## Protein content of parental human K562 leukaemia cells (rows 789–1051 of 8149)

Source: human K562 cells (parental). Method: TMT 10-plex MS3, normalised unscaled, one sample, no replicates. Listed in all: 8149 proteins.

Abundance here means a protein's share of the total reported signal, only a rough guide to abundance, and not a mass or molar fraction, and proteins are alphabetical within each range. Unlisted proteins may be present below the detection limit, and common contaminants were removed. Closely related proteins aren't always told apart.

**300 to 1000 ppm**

| Gene | Description |
| --- | --- |
| BTF3 | Transcription factor BTF3 |
| CMBL | Carboxymethylenebutenolidase homolog |
| CTSD | Cathepsin D |
| DAZAP1 | DAZ-associated protein 1 |
| DKC1 | H/ACA ribonucleoprotein complex subunit DKC1 |
| EEF1B2 | Elongation factor 1-beta |
| EIF2A | Eukaryotic translation initiation factor 2A |
| ETFB | Electron transfer flavoprotein subunit beta |
| HMMR | Hyaluronan mediated motility receptor |
| ISYNA1 | Inositol-3-phosphate synthase 1 |
| KIF15 | Kinesin-like protein KIF15 |
| PPP6R3 | Serine/threonine-protein phosphatase 6 regulatory subunit 3 |
| PSMB5 | Proteasome subunit beta type-5 |
| RAB7A | Ras-related protein Rab-7a |
| RPL11 | Large ribosomal subunit protein uL5 |
| RPS18 | Small ribosomal subunit protein uS13 |
| RRP12 | RRP12-like protein |
| STAT1 | Signal transducer and activator of transcription 1-alpha/beta |
| SUGT1 | Protein SGT1 homolog |
| TBCE | Tubulin-specific chaperone E |
| ZC3H11A | Zinc finger CCCH domain-containing protein 11A |
| ZMYM4 | Zinc finger MYM-type protein 4 |

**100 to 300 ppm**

| Symbol | Name |
| --- | --- |
| AC245033.1 |  |
| ACO1 | Cytoplasmic aconitate hydratase |
| ADSL | Adenylosuccinate lyase |
| AHCYL1 | S-adenosylhomocysteine hydrolase-like protein 1 |
| AHSA1 | Activator of 90 kDa heat shock protein ATPase homolog 1 |
| AIMP1 | Aminoacyl tRNA synthase complex-interacting multifunctional protein 1 |
| AKR1A1 | Aldo-keto reductase family 1 member A1 |
| ALDH1L2 | Mitochondrial 10-formyltetrahydrofolate dehydrogenase |
| ALDH2 | Aldehyde dehydrogenase, mitochondrial |
| ALYREF | THO complex subunit 4 |
| ANKHD1-EIF4EBP3 | ANKHD1-EIF4EBP3 readthrough |
| AP3D1 | AP-3 complex subunit delta-1 |
| APEH | Acylamino-acid-releasing enzyme |
| APEX1 | DNA repair nuclease/redox regulator APEX1 |
| ARL8B | ADP-ribosylation factor-like protein 8B |
| ATP5PD | ATP synthase peripheral stalk subunit d, mitochondrial |
| ATP6V1C1 | V-type proton ATPase subunit C 1 |
| ATXN10 | Ataxin-10 |
| BPTF | Nucleosome-remodeling factor subunit BPTF |
| BTK | Tyrosine-protein kinase BTK |
| C9orf78 | Splicing factor C9orf78 |
| CAB39 | Calcium-binding protein 39 |
| CAPNS1 | Calpain small subunit 1 |
| CDC42BPA | Serine/threonine-protein kinase MRCK alpha |
| CENPE | Centromere-associated protein E |
| CHERP | Calcium homeostasis endoplasmic reticulum protein |
| CIAPIN1 | Anamorsin |
| CIT | Citron Rho-interacting kinase |
| CLIC2 | Chloride intracellular channel protein 2 |
| CLIC4 | Chloride intracellular channel protein 4 |
| CLINT1 | Clathrin interactor 1 |
| CMAS | N-acylneuraminate cytidylyltransferase |
| CNN2 | Calponin-2 |
| COLGALT1 | Procollagen galactosyltransferase 1 |
| CORO7-PAM16 | CORO7-PAM16 readthrough |
| COTL1 | Coactosin-like protein |
| CPNE3 | Copine-3 |
| CPT2 | Carnitine O-palmitoyltransferase 2, mitochondrial |
| CRYZ | Quinone oxidoreductase |
| CSTF3 | Cleavage stimulation factor subunit 3 |
| CTNND1 | Catenin delta-1 |
| CTPS1 | CTP synthase 1 |
| CUL2 | Cullin-2 |
| CUL4B | Cullin-4B |
| CUL5 | Cullin-5 |
| CUX1 | cut like homeobox 1 |
| CWC22 | Pre-mRNA-splicing factor CWC22 homolog |
| CYCS | Cytochrome c |
| DDX39B | Spliceosome RNA helicase DDX39B |
| DDX50 | ATP-dependent RNA helicase DDX50 |
| DDX6 | Probable ATP-dependent RNA helicase DDX6 |
| DECR1 | 2,4-dienoyl-CoA reductase [(3E)-enoyl-CoA-producing], mitochondrial |
| DEK | Protein DEK |
| DHX16 | Pre-mRNA-splicing factor ATP-dependent RNA helicase DHX16 |
| DIS3 | Exosome complex exonuclease RRP44 |
| DNAJA1 | DnaJ homolog subfamily A member 1 |
| DNAJC9 | DnaJ homolog subfamily C member 9 |
| DPP3 | Dipeptidyl peptidase 3 |
| EHBP1L1 | EH domain-binding protein 1-like protein 1 |
| EIF3D | Eukaryotic translation initiation factor 3 subunit D |
| EIF3G | Eukaryotic translation initiation factor 3 subunit G |
| EIF3H | Eukaryotic translation initiation factor 3 subunit H |
| EIF3M | Eukaryotic translation initiation factor 3 subunit M |
| ELP1 | Elongator complex protein 1 |
| EMD | Emerin |
| EPS15L1 | Epidermal growth factor receptor substrate 15-like 1 |
| ERLIN2 | Erlin-2 |
| ESYT2 | Extended synaptotagmin-2 |
| EXOC2 | Exocyst complex component 2 |
| EXOC4 | Exocyst complex component 4 |
| FAH | Fumarylacetoacetase |
| FAM129B | family with sequence similarity 129 member B |
| FAM98B | Protein FAM98B |
| FEN1 | Flap endonuclease 1 |
| FLOT1 | Flotillin-1 |
| FLOT2 | Flotillin-2 |
| GALNT2 | Polypeptide N-acetylgalactosaminyltransferase 2 |
| GATAD2A | Transcriptional repressor p66-alpha |
| GBF1 | Golgi-specific brefeldin A-resistance guanine nucleotide exchange factor 1 |
| GENCDS_ENST00000505788.5 | septin 11 |
| GNL2 | Nucleolar GTP-binding protein 2 |
| GOLGA2 | Golgin subfamily A member 2 |
| GPD2 | Glycerol-3-phosphate dehydrogenase, mitochondrial |
| GRIPAP1 | GRIP1-associated protein 1 |
| GSS | Glutathione synthetase |
| GTPBP4 | GTP-binding protein 4 |
| HAT1 | Histone acetyltransferase type B catalytic subunit |
| HERC2 | E3 ubiquitin-protein ligase HERC2 |
| HIST1H1C | histone cluster 1 H1 family member c |
| HLTF | Helicase-like transcription factor |
| HMBS | Porphobilinogen deaminase |
| HPCAL1 | Hippocalcin-like protein 1 |
| HPRT1 | Hypoxanthine-guanine phosphoribosyltransferase |
| HSPA14 | Heat shock 70 kDa protein 14 |
| IK | Protein Red |
| IPO9 | Importin-9 |
| ITGB1 | Integrin beta-1 |
| KHDRBS1 | KH domain-containing, RNA-binding, signal transduction-associated protein 1 |
| KIDINS220 | Kinase D-interacting substrate of 220 kDa |
| KIF14 | Kinesin-like protein KIF14 |
| KIFC1 | Kinesin-like protein KIFC1 |
| KNL1 | Outer kinetochore KNL1 complex subunit KNL1 |
| KNTC1 | Kinetochore-associated protein 1 |
| LARP7 | La-related protein 7 |
| LASP1 | LIM and SH3 domain protein 1 |
| LRRC47 | Leucine-rich repeat-containing protein 47 |
| MAPRE1 | Microtubule-associated protein RP/EB family member 1 |
| MDC1 | Mediator of DNA damage checkpoint protein 1 |
| MTHFR | Methylenetetrahydrofolate reductase (NADPH) |
| MYCBP2 | E3 ubiquitin-protein ligase MYCBP2 |
| NAA10 | N-alpha-acetyltransferase 10 |
| NAPA | Alpha-soluble NSF attachment protein |
| NCAPG | Condensin complex subunit 3 |
| NES | Nestin |
| NKRF | NF-kappa-B-repressing factor |
| NLN | Neurolysin, mitochondrial |
| NOL11 | Nucleolar protein 11 |
| NOP14 | Nucleolar protein 14 |
| NOSTRIN | Nostrin |
| NPLOC4 | Nuclear protein localization protein 4 homolog |
| NUP107 | Nuclear pore complex protein Nup107 |
| NUP88 | Nuclear pore complex protein Nup88 |
| OXSR1 | Serine/threonine-protein kinase OSR1 |
| PABPN1 | Polyadenylate-binding protein 2 |
| PAGE5 | P antigen family member 5 |
| PBK | Lymphokine-activated killer T-cell-originated protein kinase |
| PBRM1 | Protein polybromo-1 |
| PCK2 | Phosphoenolpyruvate carboxykinase [GTP], mitochondrial |
| PDCD5 | Programmed cell death protein 5 |
| PFAS | Phosphoribosylformylglycinamidine synthase |
| PFDN2 | Prefoldin subunit 2 |
| PFKL | ATP-dependent 6-phosphofructokinase, liver type |
| PGM2 | Phosphopentomutase |
| PGM3 | Phosphoacetylglucosamine mutase |
| PHF3 | PHD finger protein 3 |
| PHIP | PH-interacting protein |
| PI4KA | Phosphatidylinositol 4-kinase alpha |
| PITRM1 | Presequence protease, mitochondrial |
| PKLR | Pyruvate kinase PKLR |
| PKN1 | Serine/threonine-protein kinase N1 |
| PKP3 | Plakophilin-3 |
| PLIN3 | Perilipin-3 |
| PMPCA | Mitochondrial-processing peptidase subunit alpha |
| PNP | Purine nucleoside phosphorylase |
| POLD1 | DNA polymerase delta catalytic subunit |
| POLR3A | DNA-directed RNA polymerase III subunit RPC1 |
| PPAT | Amidophosphoribosyltransferase |
| PPP2R2A | Serine/threonine-protein phosphatase 2A 55 kDa regulatory subunit B alpha isoform |
| PPWD1 | Peptidylprolyl isomerase domain and WD repeat-containing protein 1 |
| PRDX3 | Thioredoxin-dependent peroxide reductase, mitochondrial |
| PRDX5 | Peroxiredoxin-5, mitochondrial |
| PRPF19 | Pre-mRNA-processing factor 19 |
| PRPF3 | U4/U6 small nuclear ribonucleoprotein Prp3 |
| PSMB2 | Proteasome subunit beta type-2 |
| PSMD14 | 26S proteasome non-ATPase regulatory subunit 14 |
| PSME3 | Proteasome activator complex subunit 3 |
| PSME4 | Proteasome activator complex subunit 4 |
| PTPN23 | Tyrosine-protein phosphatase non-receptor type 23 |
| PYGL | Glycogen phosphorylase, liver form |
| RAB11A | Ras-related protein Rab-11A |
| RAB1B | Ras-related protein Rab-1B |
| RAB3GAP1 | Rab3 GTPase-activating protein catalytic subunit |
| RAB5C | Ras-related protein Rab-5C |
| RAD23B | UV excision repair protein RAD23 homolog B |
| RALY | RNA-binding protein Raly |
| RBM10 | RNA binding motif protein 10 |
| RBM26 | RNA-binding protein 26 |
| RBM39 | RNA-binding protein 39 |
| RCC1 | Regulator of chromosome condensation |
| RECQL | ATP-dependent DNA helicase Q1 |
| RFC4 | Replication factor C subunit 4 |
| RNF40 | E3 ubiquitin-protein ligase BRE1B |
| RNMT | mRNA cap guanine-N(7) methyltransferase |
| RPL10A | Large ribosomal subunit protein uL1 |
| RPL18 | Large ribosomal subunit protein eL18 |
| RPL19 | Large ribosomal subunit protein eL19 |
| RPL35A | Large ribosomal subunit protein eL33 |
| RPL8 | Large ribosomal subunit protein uL2 |
| RPS11 | Small ribosomal subunit protein uS17 |
| RPS15 | Small ribosomal subunit protein uS19 |
| RPS16 | Small ribosomal subunit protein uS9 |
| RPS6KA3 | Ribosomal protein S6 kinase alpha-3 |
| RRP1B | Ribosomal RNA processing protein 1 homolog B |
| RRS1 | Ribosome biogenesis regulatory protein homolog |
| RTF1 | RNA polymerase-associated protein RTF1 homolog |
| RTN4 | Reticulon-4 |
| S100A11 | Protein S100-A11 |
| SBNO1 | Protein strawberry notch homolog 1 |
| SCAF11 | Protein SCAF11 |
| SCFD1 | Sec1 family domain-containing protein 1 |
| SEC13 | Protein SEC13 homolog |
| SEC63 | Translocation protein SEC63 homolog |
| SF1 | Splicing factor 1 |
| SH3GL1 | Endophilin-A2 |
| SHTN1 | Shootin-1 |
| SIN3A | Paired amphipathic helix protein Sin3a |
| SKP1 | S-phase kinase-associated protein 1 |
| SLC1A5 | Neutral amino acid transporter B(0) |
| SLC25A12 | Electrogenic aspartate/glutamate antiporter SLC25A12, mitochondrial |
| SMAP2 | Stromal membrane-associated protein 2 |
| SNX2 | Sorting nexin-2 |
| SPATA5 | spermatogenesis associated 5 |
| SPEN | Msx2-interacting protein |
| SRM | Spermidine synthase |
| SRPK1 | SRSF protein kinase 1 |
| SRSF4 | Serine/arginine-rich splicing factor 4 |
| STAT3 | Signal transducer and activator of transcription 3 |
| STT3A | Dolichyl-diphosphooligosaccharide--protein glycosyltransferase subunit STT3A |
| SUPT6H | Transcription elongation factor SPT6 |
| SYAP1 | Synapse-associated protein 1 |
| TARDBP | TAR DNA-binding protein 43 |
| TBL3 | Transducin beta-like protein 3 |
| TES | Testin |
| THOC1 | THO complex subunit 1 |
| TMEM214 | Transmembrane protein 214 |
| TOMM40 | Mitochondrial import receptor subunit TOM40 homolog |
| TPT1 | Translationally-controlled tumor protein |
| TRA2B | Transformer-2 protein homolog beta |
| TRIM25 | E3 ubiquitin/ISG15 ligase TRIM25 |
| TRIM33 | E3 ubiquitin-protein ligase TRIM33 |
| TTC27 | Tetratricopeptide repeat protein 27 |
| TTLL12 | Tubulin--tyrosine ligase-like protein 12 |
| U2AF1L5 | U2 small nuclear RNA auxiliary factor 1 like 5 |
| U2AF2 | Splicing factor U2AF 65 kDa subunit |
| UBE2M | NEDD8-conjugating enzyme Ubc12 |
| UBE2N | Ubiquitin-conjugating enzyme E2 N |
| UGP2 | UTP--glucose-1-phosphate uridylyltransferase |
| UQCRC1 | Cytochrome b-c1 complex subunit 1, mitochondrial |
| URB1 | Nucleolar pre-ribosomal-associated protein 1 |
| USP34 | Ubiquitin carboxyl-terminal hydrolase 34 |
| USP47 | Ubiquitin carboxyl-terminal hydrolase 47 |
| USP5 | Ubiquitin carboxyl-terminal hydrolase 5 |
| VAT1 | Synaptic vesicle membrane protein VAT-1 homolog |
| VDAC3 | Non-selective voltage-gated ion channel VDAC3 |
| VIRMA | Protein virilizer homolog |
| WDR36 | WD repeat-containing protein 36 |
| YLPM1 | YLP motif-containing protein 1 |
| ZC3H18 | Zinc finger CCCH domain-containing protein 18 |
| ZFC3H1 | Zinc finger C3H1 domain-containing protein |
| ZNF622 | Cytoplasmic 60S subunit biogenesis factor ZNF622 |
| ZRANB2 | Zinc finger Ran-binding domain-containing protein 2 |